Mouse embryonic fibroblast proteome after 8 h of 2 mM glyoxal

Glyoxal is a cell-permeable dicarbonyl that glycates proteins, forming carboxymethyllysine on lysine residues. SV40-immortalized mouse embryonic fibroblasts were treated with 2 mM glyoxal for 8 h in a buffered salt solution with glucose and compared with cells in the same buffer alone.

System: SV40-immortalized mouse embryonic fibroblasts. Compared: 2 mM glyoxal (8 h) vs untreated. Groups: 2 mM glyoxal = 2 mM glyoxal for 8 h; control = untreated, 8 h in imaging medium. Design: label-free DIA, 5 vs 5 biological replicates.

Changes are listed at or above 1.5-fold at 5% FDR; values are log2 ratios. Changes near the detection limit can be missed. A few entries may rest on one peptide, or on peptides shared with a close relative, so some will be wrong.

Of 4631 proteins compared, 9 were higher and 2 lower in “2 mM glyoxal” than in “control”.

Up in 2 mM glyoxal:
gene	name	log2_ratio	same_direction_in	q
Hmox1	Heme oxygenase 1	+2.2	5/5	6e-05
Jun	Transcription factor Jun	+2.2	5/5	0.0001
Kirrel1	Kin of IRRE-like protein 1	+1.3	5/5	0.001
Tceal8	Transcription elongation factor A protein-like 8	+1.1	5/5	0.02
Maff	Transcription factor MafF	+1.1	5/5	0.02
Hmgcs1	Hydroxymethylglutaryl-CoA synthase, cytoplasmic	+1.0	5/5	0.005
Akirin2	Akirin-2	+1.0	5/5	0.002
Chchd2	Coiled-coil-helix-coiled-coil-helix domain-containing protein 2	+0.6	5/5	0.02
Fosl2	Fos-related antigen 2	+0.6	5/5	0.02

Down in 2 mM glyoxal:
gene	protein	log2_ratio	same_direction_in	q
Cdt1	DNA replication factor Cdt1	-1.2	5/5	0.02
Zswim8	Zinc finger SWIM domain-containing protein 8	-0.7	5/5	0.003

The rising proteins are dominated by stress-responsive transcription factors and targets: heme oxygenase 1, Jun, MafF and Fos-related antigen 2. The replication licensing factor Cdt1 falls, and the sterol synthesis enzyme Hmgcs1 rises.